Title: Extracellular matrix deposited by young primary human aortic smooth muscle cells in culture (rows 1–238 of 477)

Young primary human smooth muscle cells from aorta were grown densely on cross-linked gelatin in serum-rich medium with ascorbate, which supports collagen synthesis, so that they laid down their own extracellular matrix over 9 to 12 days. The cells were then stripped away with a mild detergent and ammonium hydroxide wash, and the remaining matrix was deglycosylated before digestion. These are the control cultures, treated with a control EGFP adenovirus, against which matrix from senescent or Sox9-overexpressing cells can be compared.

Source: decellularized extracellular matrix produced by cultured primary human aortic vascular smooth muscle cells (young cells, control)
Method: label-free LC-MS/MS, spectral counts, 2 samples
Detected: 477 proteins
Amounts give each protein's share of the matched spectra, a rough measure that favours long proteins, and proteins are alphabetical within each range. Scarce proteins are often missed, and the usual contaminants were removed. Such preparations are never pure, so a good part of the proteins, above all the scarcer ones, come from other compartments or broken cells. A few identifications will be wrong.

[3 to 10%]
Gene name	Protein id	Protein name
ACTB	P60709	Actin, cytoplasmic 1
COL12A1	Q99715	Collagen alpha-1(XII) chain
COL6A3	P12111	Collagen alpha-3(VI) chain
FLNA	P21333	Filamin-A
FN1	P02751	Fibronectin
MYH9	P35579	Myosin-9

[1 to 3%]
Gene	Protein id	Protein
ACTN4	O43707	Alpha-actinin-4
HSPG2	P98160	Basement membrane-specific heparan sulfate proteoglycan core protein
PLEC	Q15149	Plectin
SERPINH1	P50454	Serpin H1
TGFBI	Q15582	Transforming growth factor-beta-induced protein ig-h3
THBS1	P07996	Thrombospondin-1
TNC	P24821	Tenascin
VIM	P08670	Vimentin

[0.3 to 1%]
Gene	Protein id	Name
ACTA2	P62736	Actin, aortic smooth muscle
ACTN1	P12814	Alpha-actinin-1
ANPEP	P15144	Aminopeptidase N
ANXA2	P07355	Annexin A2
ANXA6	P08133	Annexin A6
ATP5F1A	P25705	ATP synthase F(1) complex subunit alpha, mitochondrial
ATP5F1B	P06576	ATP synthase F(1) complex subunit beta, mitochondrial
BGN	P21810	Biglycan
CALD1	Q05682	Caldesmon
CKAP4	Q07065	Cytoskeleton-associated protein 4
CLTC	Q00610	Clathrin heavy chain 1
COL1A1	P02452	Collagen alpha-1(I) chain
COL6A1	P12109	Collagen alpha-1(VI) chain
COL6A2	P12110	Collagen alpha-2(VI) chain
EMILIN1	Q9Y6C2	EMILIN-1
FBLN1	P23142	Fibulin-1
FBN1	P35555	Fibrillin-1
FLNB	O75369	Filamin-B
FLNC	Q14315	Filamin-C
GANAB	Q14697	Neutral alpha-glucosidase AB
GAPDH	P04406	Glyceraldehyde-3-phosphate dehydrogenase
HSP90B1	P14625	Endoplasmin
HSPA5	P11021	Endoplasmic reticulum chaperone BiP
HSPA8	P11142	Heat shock cognate 71 kDa protein
LAMB1	P07942	Laminin subunit beta-1
LAMC1	P11047	Laminin subunit gamma-1
LMNA	P02545	Prelamin-A/C
MVP	Q14764	Major vault protein
MYH10	P35580	Myosin-10
NID2	Q14112	Nidogen-2
NT5E	P21589	5'-nucleotidase
P4HB	P07237	Protein disulfide-isomerase
PKM	P14618	Pyruvate kinase PKM
POSTN	Q15063	Periostin
PXDN	Q92626	Peroxidasin homolog
RRBP1	Q9P2E9	Ribosome-binding protein 1
SND1	Q7KZF4	Staphylococcal nuclease domain-containing protein 1
SPTAN1	Q13813	Spectrin alpha chain, non-erythrocytic 1
SPTBN1	Q01082	Spectrin beta chain, non-erythrocytic 1
TAGLN	Q01995	Transgelin
TGM2	P21980	Protein-glutamine gamma-glutamyltransferase 2
TLN1	Q9Y490	Talin-1
TPM4	P67936	Tropomyosin alpha-4 chain
TUBA1A	Q71U36	Tubulin alpha-1A chain
TUBB	P07437	Tubulin beta chain
VCAN	P13611	Versican core protein
VCL	P18206	Vinculin
VDAC1	P21796	Non-selective voltage-gated ion channel VDAC1

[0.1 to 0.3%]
Gene name	Accession	Protein name
ACTR3	P61158	Actin-related protein 3
AGRN	O00468	Agrin
ALDOA	P04075	Fructose-bisphosphate aldolase A
ANXA1	P04083	Annexin A1
ANXA5	P08758	Annexin A5
ARPC2	O15144	Actin-related protein 2/3 complex subunit 2
ASPH	Q12797	Aspartyl/asparaginyl beta-hydroxylase
ATP5PO	P48047	ATP synthase peripheral stalk subunit OSCP, mitochondrial
ATP6V0D1	P61421	V-type proton ATPase subunit d 1
ATP6V1A	P38606	V-type proton ATPase catalytic subunit A
ATP6V1B2	P21281	V-type proton ATPase subunit B, brain isoform
CALR	P27797	Calreticulin
CANX	P27824	Calnexin
CAP1	Q01518	Adenylyl cyclase-associated protein 1
CAVIN1	Q6NZI2	Caveolae-associated protein 1
CCT2	P78371	T-complex protein 1 subunit beta
CCT4	P50991	T-complex protein 1 subunit delta
CCT5	P48643	T-complex protein 1 subunit epsilon
CNN1	P51911	Calponin-1
COL15A1	P39059	Collagen alpha-1(XV) chain
COL18A1	P39060	Collagen alpha-1(XVIII) chain
COL1A2	P08123	Collagen alpha-2(I) chain
COL3A1	P02461	Collagen alpha-1(III) chain
COL4A1	P02462	Collagen alpha-1(IV) chain
COL4A2	P08572	Collagen alpha-2(IV) chain
COPG1	Q9Y678	Coatomer subunit gamma-1
CORO1C	Q9ULV4	Coronin-1C
CTSB	P07858	Cathepsin B
DBN1	Q16643	Drebrin
DDOST	P39656	Dolichyl-diphosphooligosaccharide--protein glycosyltransferase 48 kDa subunit
DDX1	Q92499	ATP-dependent RNA helicase DDX1
DDX3X	O00571	ATP-dependent RNA helicase DDX3X
DPP4	P27487	Dipeptidyl peptidase 4
DPYSL3	Q14195	Dihydropyrimidinase-related protein 3
DYNC1H1	Q14204	Cytoplasmic dynein 1 heavy chain 1
EEF1A1	P68104	Elongation factor 1-alpha 1
EEF1G	P26641	Elongation factor 1-gamma
EEF2	P13639	Elongation factor 2
ENO1	P06733	Alpha-enolase
FSCN1	Q16658	Fascin
GDF15	Q99988	Growth/differentiation factor 15
GNAI2	P04899	Guanine nucleotide-binding protein G(i) subunit alpha-2
GSN	P06396	Gelsolin
H2AC18	Q6FI13	Histone H2A type 2-A
H2BC5	P58876	Histone H2B type 1-D
H3C1	P68431	Histone H3.1
H4C1	P62805	Histone H4
HADHA	P40939	Trifunctional enzyme subunit alpha, mitochondrial
HADHB	P55084	Trifunctional enzyme subunit beta, mitochondrial
HNRNPA1	P09651	Heterogeneous nuclear ribonucleoprotein A1
HNRNPK	P61978	Heterogeneous nuclear ribonucleoprotein K
HNRNPR	O43390	Heterogeneous nuclear ribonucleoprotein R
HNRNPU	Q00839	Heterogeneous nuclear ribonucleoprotein U
HSP90AA1	P07900	Heat shock protein HSP 90-alpha
HSP90AB1	P08238	Heat shock protein HSP 90-beta
HSPA1A	P0DMV8	Heat shock 70 kDa protein 1A
HSPB1	P04792	Heat shock protein beta-1
HSPD1	P10809	60 kDa heat shock protein, mitochondrial
HTRA1	Q92743	Serine protease HTRA1
HYOU1	Q9Y4L1	Hypoxia up-regulated protein 1
IMMT	Q16891	MICOS complex subunit MIC60
ITGA5	P08648	Integrin alpha-5
ITGAV	P06756	Integrin alpha-V
ITGB1	P05556	Integrin beta-1
KRT18	P05783	Keratin, type I cytoskeletal 18
KRT7	P08729	Keratin, type II cytoskeletal 7
LAMA4	Q16363	Laminin subunit alpha-4
LDHA	P00338	L-lactate dehydrogenase A chain
LGALS1	P09382	Galectin-1
LIMA1	Q9UHB6	LIM domain and actin-binding protein 1
MAP1B	P46821	Microtubule-associated protein 1B
MOGS	Q13724	Mannosyl-oligosaccharide glucosidase
MSN	P26038	Moesin
MXRA5	Q9NR99	Matrix-remodeling-associated protein 5
MYL12A	P19105	Myosin regulatory light chain 12A
MYL6	P60660	Myosin light polypeptide 6
MYO1C	O00159	Unconventional myosin-Ic
NCL	P19338	Nucleolin
NPM1	P06748	Nucleophosmin
P3H1	Q32P28	Prolyl 3-hydroxylase 1
PABPC1	P11940	Polyadenylate-binding protein 1
PALLD	Q8WX93	Palladin
PDIA3	P30101	Protein disulfide-isomerase A3
PDIA6	Q15084	Protein disulfide-isomerase A6
PGK1	P00558	Phosphoglycerate kinase 1
PHB1	P35232	Prohibitin 1
PHB2	Q99623	Prohibitin-2
PLOD1	Q02809	Procollagen-lysine,2-oxoglutarate 5-dioxygenase 1
POTEJ	P0CG39	POTE ankyrin domain family member J
PPP1CA	P62136	Serine/threonine-protein phosphatase PP1-alpha catalytic subunit
RNH1	P13489	Ribonuclease inhibitor
RPL12	P30050	Large ribosomal subunit protein uL11
RPL4	P36578	Large ribosomal subunit protein uL4
RPL6	Q02878	Large ribosomal subunit protein eL6
RPL7	P18124	Large ribosomal subunit protein uL30
RPLP0	P05388	Large ribosomal subunit protein uL10
RPN1	P04843	Dolichyl-diphosphooligosaccharide--protein glycosyltransferase subunit 1
RPN2	P04844	Dolichyl-diphosphooligosaccharide--protein glycosyltransferase subunit 2
RPS4X	P62701	Small ribosomal subunit protein eS4, X isoform
SERPINE1	P05121	Plasminogen activator inhibitor 1
SLC25A13	Q9UJS0	Electrogenic aspartate/glutamate antiporter SLC25A13, mitochondrial
SLC25A6	P12236	ADP/ATP translocase 3
SOD2	P04179	Superoxide dismutase [Mn], mitochondrial
STOM	P27105	Stomatin
STOML2	Q9UJZ1	Stomatin-like protein 2, mitochondrial
TCIRG1	Q13488	V-type proton ATPase 116 kDa subunit a 3
THY1	P04216	Thy-1 membrane glycoprotein
TP53BP1	Q12888	TP53-binding protein 1
TPI1	P60174	Triosephosphate isomerase
TPM1	P09493	Tropomyosin alpha-1 chain
TPM2	P07951	Tropomyosin beta chain
TXNDC5	Q8NBS9	Thioredoxin domain-containing protein 5
UBA1	P22314	Ubiquitin-like modifier-activating enzyme 1
UBA52	P62987	Ubiquitin-ribosomal protein eL40 fusion protein
UQCRC1	P31930	Cytochrome b-c1 complex subunit 1, mitochondrial
VCP	P55072	Transitional endoplasmic reticulum ATPase
VDAC2	P45880	Non-selective voltage-gated ion channel VDAC2
YWHAE	P62258	14-3-3 protein epsilon

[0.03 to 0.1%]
Gene	Accession	Name
ATP5F1C	P36542	ATP synthase F(1) complex subunit gamma, mitochondrial
CACNA2D1	P54289	Voltage-dependent calcium channel subunit alpha-2/delta-1
CCT6A	P40227	T-complex protein 1 subunit zeta
CCT7	Q99832	T-complex protein 1 subunit eta
CFL1	P23528	Cofilin-1
DLST	P36957	Dihydrolipoyllysine-residue succinyltransferase component of 2-oxoglutarate dehydrogenase complex, mitochondrial
EHD2	Q9NZN4	EH domain-containing protein 2
ERLIN2	O94905	Erlin-2
FHL2	Q14192	Four and a half LIM domains protein 2
FLOT1	O75955	Flotillin-1
GDI2	P50395	Rab GDP dissociation inhibitor beta
GNB2	P62879	Guanine nucleotide-binding protein G(I)/G(S)/G(T) subunit beta-2
HLA-B	P01889	HLA class I histocompatibility antigen, B alpha chain
HNRNPA2B1	P22626	Heterogeneous nuclear ribonucleoproteins A2/B1
HNRNPC	P07910	Heterogeneous nuclear ribonucleoproteins C1/C2
HNRNPH1	P31943	Heterogeneous nuclear ribonucleoprotein H
HSPA9	P38646	Stress-70 protein, mitochondrial
IDH2	P48735	Isocitrate dehydrogenase [NADP], mitochondrial
IQGAP1	P46940	Ras GTPase-activating-like protein IQGAP1
ITGA2	P17301	Integrin alpha-2
LMNB2	Q03252	Lamin-B2
LUM	P51884	Lumican
MT-CO2	P00403	Cytochrome c oxidase subunit 2
MYO1B	O43795	Unconventional myosin-Ib
NDUFS1	P28331	NADH-ubiquinone oxidoreductase 75 kDa subunit, mitochondrial
NDUFS3	O75489	NADH dehydrogenase [ubiquinone] iron-sulfur protein 3, mitochondrial
PDLIM4	P50479	PDZ and LIM domain protein 4
PFN1	P07737	Profilin-1
PRDX1	Q06830	Peroxiredoxin-1
PTBP1	P26599	Polypyrimidine tract-binding protein 1
PTGIS	Q16647	Prostacyclin synthase
RAB1A	P62820	Ras-related protein Rab-1A
RAI14	Q9P0K7	Ankycorbin
RPL18	Q07020	Large ribosomal subunit protein eL18
RPL5	P46777	Large ribosomal subunit protein uL18
RPL7A	P62424	Large ribosomal subunit protein eL8
RPS13	P62277	Small ribosomal subunit protein uS15
RPS17	P08708	Small ribosomal subunit protein eS17
RPS18	P62269	Small ribosomal subunit protein uS13
RPS3	P23396	Small ribosomal subunit protein uS3
RPS3A	P61247	Small ribosomal subunit protein eS1
RPS5	P46782	Small ribosomal subunit protein uS7
RPS8	P62241	Small ribosomal subunit protein eS8
RPSA	P08865	Small ribosomal subunit protein uS2
SEPTIN2	Q15019	Septin-2
SFXN3	Q9BWM7	Sideroflexin-3
SUN2	Q9UH99	SUN domain-containing protein 2
SVIL	O95425	Supervillin
TAGLN2	P37802	Transgelin-2
THBS2	P35442	Thrombospondin-2
TKT	P29401	Transketolase
TMED10	P49755	Transmembrane emp24 domain-containing protein 10
TMED9	Q9BVK6	Transmembrane emp24 domain-containing protein 9
TUBA1B	P68363	Tubulin alpha-1B chain
TUBB6	Q9BUF5	Tubulin beta-6 chain
UQCRC2	P22695	Cytochrome b-c1 complex subunit 2, mitochondrial
YBX1	P67809	Y-box-binding protein 1
YWHAZ	P63104	14-3-3 protein zeta/delta

Values are percentage shares of the sample, not absolute amounts. Fibronectin ranks first, but non-muscle myosin-9 and actin come next. Collagen VI and XII chains, tenascin, perlecan (HSPG2), thrombospondin-1 and TGFBI are also among the most abundant, as expected for matrix made by smooth muscle cells. Cytoskeletal proteins such as filamins, plectin and vimentin are also prominent. Together with ER chaperones (BiP, serpin H1) and mitochondrial ATP synthase subunits, they show that decellularization leaves cell remnants behind, so not every protein here is a secreted matrix component.